Title: SCO0168 (Possible regulator protein) in Streptomyces coelicolor

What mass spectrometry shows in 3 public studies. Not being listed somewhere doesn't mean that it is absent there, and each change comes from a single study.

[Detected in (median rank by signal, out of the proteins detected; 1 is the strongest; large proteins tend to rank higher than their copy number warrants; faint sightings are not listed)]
* cultured cells — #990 of 1800 (3 studies, 460 to 1100)

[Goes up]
* mycelium of Streptomyces coelicolor M1152 from batch fermentations; 65 h vs 33 h after inoculation (after vs before phosphate depletion): 1.6x (n=3)
* Streptomyces coelicolor colonies grown on SFM agar; strain 2H1I vs wild type: 15x (n=3)
* Streptomyces coelicolor colonies grown on SFM agar; strain 8H1B vs wild type: 8.9x (n=3)
* Streptomyces coelicolor colonies grown on SFM agar; strain 9H1A vs wild type: 1.5x (n=3)
* Streptomyces coelicolor colonies grown on SFM agar; strain 9H1B vs wild type: 9.5x (n=3)

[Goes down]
* mycelium of Streptomyces coelicolor M1152 from batch fermentations vs mycelium of Streptomyces coelicolor M145 from batch fermentations; M1152 vs M145 at 33 h after inoculation: 2.1x (n=3)